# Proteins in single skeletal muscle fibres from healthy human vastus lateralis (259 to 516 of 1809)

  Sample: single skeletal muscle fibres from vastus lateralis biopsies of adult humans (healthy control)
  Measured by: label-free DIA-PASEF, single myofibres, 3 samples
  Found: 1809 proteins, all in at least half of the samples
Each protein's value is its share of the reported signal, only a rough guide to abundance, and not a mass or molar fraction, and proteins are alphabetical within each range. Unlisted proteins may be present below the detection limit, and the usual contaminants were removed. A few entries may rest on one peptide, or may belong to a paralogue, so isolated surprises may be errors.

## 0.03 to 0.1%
Gene name	Name
ATP1A2	Sodium/potassium-transporting ATPase subunit alpha-2
ATP1B1	Sodium/potassium-transporting ATPase subunit beta-1
BIN1	Myc box-dependent-interacting protein 1
CA3	Carbonic anhydrase 3
CAMK2D	Calcium/calmodulin-dependent protein kinase type II subunit delta
CAP2	Adenylyl cyclase-associated protein 2
CD9	CD9 antigen
COQ10A	Coenzyme Q-binding protein COQ10 homolog A, mitochondrial
COQ8A	Atypical kinase COQ8A, mitochondrial
CRAT	Carnitine O-acetyltransferase
CS	Citrate synthase, mitochondrial
ECH1	Delta(3,5)-Delta(2,4)-dienoyl-CoA isomerase, mitochondrial
EEF1G	Elongation factor 1-gamma
ETFDH	Electron transfer flavoprotein-ubiquinone oxidoreductase, mitochondrial
FHOD1	FH1/FH2 domain-containing protein 1
FTH1	Ferritin heavy chain
GOT2	Aspartate aminotransferase, mitochondrial
HK1	Hexokinase-1
HSP90AA1	Heat shock protein HSP 90-alpha
HSPA5	Endoplasmic reticulum chaperone BiP
HSPB2	Heat shock protein beta-2
IGHG2	Immunoglobulin heavy constant gamma 2
LAMB2	Laminin subunit beta-2
LAMP2	Lysosome-associated membrane glycoprotein 2
LMNB2	Lamin-B2
LTF	Lactotransferrin
MDH2	Malate dehydrogenase, mitochondrial
MT-ATP6	ATP synthase F(0) complex subunit a
NDUFA10	NADH dehydrogenase [ubiquinone] 1 alpha subcomplex subunit 10, mitochondrial
NDUFA11	NADH dehydrogenase [ubiquinone] 1 alpha subcomplex subunit 11
NDUFA3	NADH dehydrogenase [ubiquinone] 1 alpha subcomplex subunit 3
NDUFS8	NADH dehydrogenase [ubiquinone] iron-sulfur protein 8, mitochondrial
PFKL	ATP-dependent 6-phosphofructokinase, liver type
PFKM	ATP-dependent 6-phosphofructokinase, muscle type
PHB2	Prohibitin-2
PLN	Phospholamban
PRDX6	Peroxiredoxin-6
PSMA4	Proteasome subunit alpha type-4
PSMA5	Proteasome subunit alpha type-5
PSMA7	Proteasome subunit alpha type-7
PSMB6	Proteasome subunit beta type-6
RAB12	Ras-related protein Rab-12
RAB1B	Ras-related protein Rab-1B
RABEP1	Rab GTPase-binding effector protein 1
RPLP2	Large ribosomal subunit protein P2
RPS9	Small ribosomal subunit protein uS4
SAMM50	Sorting and assembly machinery component 50 homolog
SART3	Spliceosome associated factor 3, U4/U6 recycling protein
SH3BGR	SH3 domain-binding glutamic acid-rich protein
SSBP1	Single-stranded DNA-binding protein, mitochondrial
TPI1	Triosephosphate isomerase
UQCR11	Cytochrome b-c1 complex subunit 10
VIM	Vimentin
ZNF318	Zinc finger protein 318

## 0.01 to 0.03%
Gene	Protein name
ACAA2	3-ketoacyl-CoA thiolase, mitochondrial
ACADS	Short-chain specific acyl-CoA dehydrogenase, mitochondrial
ACAT1	Acetyl-CoA acetyltransferase, mitochondrial
ADPRHL1	Inactive ADP-ribosyltransferase ARH2
AFG3L2	Mitochondrial inner membrane m-AAA protease component AFG3L2
AHNAK	Neuroblast differentiation-associated protein AHNAK
AIFM1	Apoptosis-inducing factor 1, mitochondrial
ALDH2	Aldehyde dehydrogenase, mitochondrial
ALDH3A2	Aldehyde dehydrogenase family 3 member A2
ALDH9A1	4-trimethylaminobutyraldehyde dehydrogenase
ANKRD2	Ankyrin repeat domain-containing protein 2
ANXA1	Annexin A1
APEH	Acylamino-acid-releasing enzyme
APOA1	Apolipoprotein A-I
ARL6IP5	PRA1 family protein 3
BAG3	BAG family molecular chaperone regulator 3
BANF1	Barrier-to-autointegration factor
BRCC3	Lys-63-specific deubiquitinase BRCC36
BROX	BRO1 domain-containing protein BROX
C1QBP	Complement component 1 Q subcomponent-binding protein, mitochondrial
C3	Complement C3
CACNB1	Voltage-dependent L-type calcium channel subunit beta-1
CAMK2A	Calcium/calmodulin-dependent protein kinase type II subunit alpha
CAMK2B	Calcium/calmodulin-dependent protein kinase type II subunit beta
CAMK2G	Calcium/calmodulin-dependent protein kinase type II subunit gamma
CAPN1	Calpain-1 catalytic subunit
CAPNS1	Calpain small subunit 1
CASQ2	Calsequestrin-2
CAST	Calpastatin
CAV1	Caveolin-1
CAVIN4	Caveolae-associated protein 4
CDC5L	Cell division cycle 5-like protein
CFL1	Cofilin-1
CMBL	Carboxymethylenebutenolidase homolog
COL4A1	Collagen alpha-1(IV) chain
COL5A3	Collagen alpha-3(V) chain
COQ3	Ubiquinone biosynthesis O-methyltransferase, mitochondrial
COQ5	2-methoxy-6-polyprenyl-1,4-benzoquinol methylase, mitochondrial
CPT1B	Carnitine O-palmitoyltransferase 1, muscle isoform
CSRP3	Cysteine and glycine-rich protein 3
CTSH	Pro-cathepsin H
DAD1	Dolichyl-diphosphooligosaccharide--protein glycosyltransferase subunit DAD1
DDOST	Dolichyl-diphosphooligosaccharide--protein glycosyltransferase 48 kDa subunit
DECR1	2,4-dienoyl-CoA reductase [(3E)-enoyl-CoA-producing], mitochondrial
DHRS7	Dehydrogenase/reductase SDR family member 7
DNAAF5	Dynein axonemal assembly factor 5
DPT	Dermatopontin
DYNC1H1	Cytoplasmic dynein 1 heavy chain 1
EEF1D	Elongation factor 1-delta
EHD2	EH domain-containing protein 2
EIF4A2	Eukaryotic initiation factor 4A-II
ENDOD1	Endonuclease domain-containing 1 protein
ENG	Endoglin
ENO1	Alpha-enolase
ERC1	ELKS/Rab6-interacting/CAST family member 1
ESYT2	Extended synaptotagmin-2
FABP3	Fatty acid-binding protein, heart
FABP5	Fatty acid-binding protein 5
FAM162A	Protein FAM162A
FAU	Ubiquitin-like FUBI-ribosomal protein eS30 fusion protein
FBN1	Fibrillin-1
FGB	Fibrinogen beta chain
FH	Fumarate hydratase, mitochondrial
FKBP3	Peptidyl-prolyl cis-trans isomerase FKBP3
FLII	Protein flightless-1 homolog
FLNA	Filamin-A
GGCT	Gamma-glutamylcyclotransferase
GNB2	Guanine nucleotide-binding protein G(I)/G(S)/G(T) subunit beta-2
GPD1	Glycerol-3-phosphate dehydrogenase [NAD(+)], cytoplasmic
GPD2	Glycerol-3-phosphate dehydrogenase, mitochondrial
GSN	Gelsolin
GYG1	Glycogenin-1
H1-0	Histone H1.0
H1-2	Histone H1.2
H2AZ1	Histone H2A.Z
HADH	Hydroxyacyl-coenzyme A dehydrogenase, mitochondrial
HBD	Hemoglobin subunit delta
HHATL	Protein-cysteine N-palmitoyltransferase HHAT-like protein
HNRNPA2B1	Heterogeneous nuclear ribonucleoproteins A2/B1
HNRNPU	Heterogeneous nuclear ribonucleoprotein U
HSPA2	Heat shock-related 70 kDa protein 2
HSPA9	Stress-70 protein, mitochondrial
HSPD1	60 kDa heat shock protein, mitochondrial
HYI	Putative hydroxypyruvate isomerase
IDH3A	Isocitrate dehydrogenase [NAD] subunit alpha, mitochondrial
IGKC	Immunoglobulin kappa constant
IGKV3-7	Probable non-functional immunoglobulin kappa variable 3-7
IGKV3D-11	Immunoglobulin kappa variable 3D-11
IGLC2	Immunoglobulin lambda constant 2
JUP	Junction plakoglobin
KPNA4	Importin subunit alpha-3
L2HGDH	L-2-hydroxyglutarate dehydrogenase, mitochondrial
LAMA2	Laminin subunit alpha-2
LAMC1	Laminin subunit gamma-1
LAMP1	Lysosome-associated membrane glycoprotein 1
LMOD3	Leiomodin-3
LRPPRC	Leucine-rich PPR motif-containing protein, mitochondrial
MAOB	Amine oxidase [flavin-containing] B
MDH1	Malate dehydrogenase, cytoplasmic
MGST2	Microsomal glutathione S-transferase 2
MGST3	Glutathione S-transferase 3, mitochondrial
MPC2	Mitochondrial pyruvate carrier 2
MPO	Myeloperoxidase
MT-CO3	Cytochrome c oxidase subunit 3
MT-CYB	Cytochrome b
MTX2	Metaxin-2
MYH9	Myosin-9
MYL12B	Myosin regulatory light chain 12B
MYL6	Myosin light polypeptide 6
MYO18A	Unconventional myosin-XVIIIa
MYPN	Myopalladin
NAP1L4	Nucleosome assembly protein 1-like 4
NDUFA12	NADH dehydrogenase [ubiquinone] 1 alpha subcomplex subunit 12
NDUFA6	NADH dehydrogenase [ubiquinone] 1 alpha subcomplex subunit 6
NDUFB6	NADH dehydrogenase [ubiquinone] 1 beta subcomplex subunit 6
NDUFS4	NADH dehydrogenase [ubiquinone] iron-sulfur protein 4, mitochondrial
NDUFS6	NADH dehydrogenase [ubiquinone] iron-sulfur protein 6, mitochondrial
NEXN	Nexilin
NID1	Nidogen-1
NLRX1	NLR family member X1
NPM1	Nucleophosmin
NRAP	Nebulin-related-anchoring protein
ORM1	Alpha-1-acid glycoprotein 1
PACSIN3	Protein kinase C and casein kinase substrate in neurons protein 3
PBXIP1	Pre-B-cell leukemia transcription factor-interacting protein 1
PCBD2	Pterin-4-alpha-carbinolamine dehydratase 2
PDHX	Pyruvate dehydrogenase protein X component, mitochondrial
PFDN1	Prefoldin subunit 1
PGM1	Phosphoglucomutase-1
PGRMC2	Membrane-associated progesterone receptor component 2
PHKB	Phosphorylase b kinase regulatory subunit beta
PHKG1	Phosphorylase b kinase gamma catalytic chain, skeletal muscle/heart isoform
PLIN4	Perilipin-4
PPP1R3A	Protein phosphatase 1 regulatory subunit 3A
PPP2CB	Serine/threonine-protein phosphatase 2A catalytic subunit beta isoform
PPP3CB	Serine/threonine-protein phosphatase 2B catalytic subunit beta isoform
PROB1	Proline-rich basic protein 1
PSMA1	Proteasome subunit alpha type-1
PSMA3	Proteasome subunit alpha type-3
PSMA6	Proteasome subunit alpha type-6
PSMB1	Proteasome subunit beta type-1
PSMB5	Proteasome subunit beta type-5
PSMC1	26S proteasome regulatory subunit 4
PURA	Transcriptional activator protein Pur-alpha
QARS1	Glutamine--tRNA ligase
RAB7A	Ras-related protein Rab-7a
RAD23B	UV excision repair protein RAD23 homolog B
RAPH1	Ras-associated and pleckstrin homology domains-containing protein 1
RGN	Regucalcin
RPL10A	Large ribosomal subunit protein uL1
RPL11	Large ribosomal subunit protein uL5
RPL12	Large ribosomal subunit protein uL11
RPL13A	Large ribosomal subunit protein uL13
RPL17	Large ribosomal subunit protein uL22
RPL26L1	Ribosomal protein uL24-like
RPL27	Large ribosomal subunit protein eL27
RPL27A	Large ribosomal subunit protein uL15
RPL35A	Large ribosomal subunit protein eL33
RPL7	Large ribosomal subunit protein uL30
RPS15A	Small ribosomal subunit protein uS8
RPS16	Small ribosomal subunit protein uS9
RPS19	Small ribosomal subunit protein eS19
RPS26	Small ribosomal subunit protein eS26
RTN4	Reticulon-4
RTRAF	RNA transcription, translation and transport factor protein
SAR1B	Small COPII coat GTPase SAR1B
SCCPDH	Saccharopine dehydrogenase-like oxidoreductase
SCO1	Protein SCO1 homolog, mitochondrial
SERPINA1	Alpha-1-antitrypsin
SGCA	Alpha-sarcoglycan
SLC25A20	Mitochondrial carnitine/acylcarnitine carrier protein
SLMAP	Sarcolemmal membrane-associated protein
SMC1A	Structural maintenance of chromosomes protein 1A
SMTNL2	Smoothelin-like protein 2
SOD1	Superoxide dismutase [Cu-Zn]
SOD2	Superoxide dismutase [Mn], mitochondrial
SPATA20	Spermatogenesis-associated protein 20
SRSF3	Serine/arginine-rich splicing factor 3
ST13	Hsc70-interacting protein
STBD1	Starch-binding domain-containing protein 1
STT3B	Dolichyl-diphosphooligosaccharide--protein glycosyltransferase subunit STT3B
SUCLA2	Succinate--CoA ligase [ADP-forming] subunit beta, mitochondrial
SUCLG1	Succinate--CoA ligase [ADP/GDP-forming] subunit alpha, mitochondrial
SYNCRIP	Heterogeneous nuclear ribonucleoprotein Q
SYNPO	Synaptopodin
SYNPO2L	Synaptopodin 2-like protein
TALDO1	Transaldolase
TF	Serotransferrin
TFAM	Transcription factor A, mitochondrial
TMEM109	Voltage-gated monoatomic cation channel TMEM109
TMEM143	Transmembrane protein 143
TMOD1	Tropomodulin-1
TUBB	Tubulin beta chain
UGDH	UDP-glucose 6-dehydrogenase
UNC45B	Protein unc-45 homolog B
UQCRH	Cytochrome b-c1 complex subunit 6, mitochondrial
VAPA	Vesicle-associated membrane protein-associated protein A
VAPB	Vesicle-associated membrane protein-associated protein B/C
VCL	Vinculin
VPS35L	VPS35 endosomal protein-sorting factor-like
WDR1	WD repeat-containing protein 1
XIRP1	Xin actin-binding repeat-containing protein 1
YWHAZ	14-3-3 protein zeta/delta
ZC3H8	Zinc finger CCCH domain-containing protein 8